## guaA – GMP synthase [glutamine-hydrolyzing], Bacillus subtilis

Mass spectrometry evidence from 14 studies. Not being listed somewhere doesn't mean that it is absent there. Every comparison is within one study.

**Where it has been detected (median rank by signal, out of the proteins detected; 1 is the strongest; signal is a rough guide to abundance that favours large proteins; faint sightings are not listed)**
pellicle biofilm: #52 of 2500 (1 study)
spores and germinating cells: #72 of 1500 (1 study)
cultured cells: #81 of 1700 (8 studies, middle half 48 to 140)
spores: #110 of 1500 (2 studies, 78 to 140)

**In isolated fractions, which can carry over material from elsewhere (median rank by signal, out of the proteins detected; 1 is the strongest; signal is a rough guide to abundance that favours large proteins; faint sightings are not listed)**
cultured cells, soluble fraction: #57 of 1700 (1 study)
cultured cells, cytosol: #98 of 930 (2 studies, 89 to 110)

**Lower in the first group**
Bacillus subtilis PY79 wild-type cells; 3% ethanol (60 min) vs untreated: 1.6× (n=3)
Bacillus subtilis PY79 cells with clean deletion of rsbRA-rsbS and all other stressosome components; 3% ethanol (60 min) vs untreated, in stressosome deletion strain: 2.1× (n=3)
Bacillus subtilis PY79 cells with stop codons in rsbRA and rsbS and deletion of other stressosome components; 3% ethanol (60 min) vs untreated, in rsbRA/rsbS stop-codon strain: 1.9× (n=3)
Bacillus subtilis cultures grown in LB medium at 37 °C; 60 min at 54 °C vs before heat shock, wild type: 2.1× (n=3)
Bacillus subtilis cultures grown in LB medium at 37 °C; 60 min at 54 °C vs before heat shock, ymcA deletion: 1.6× (n=3)
Bacillus subtilis 168 cells grown in LB; transition phase vs late exponential phase, wild type: 1.6× (n=4)
pellicle biofilm of Bacillus subtilis NCIB 3610; 20 h vs 8 h of biofilm growth: 1.7× (n=3)
pellicle biofilm of Bacillus subtilis NCIB 3610; 32 h vs 8 h of biofilm growth: 2.4× (n=3)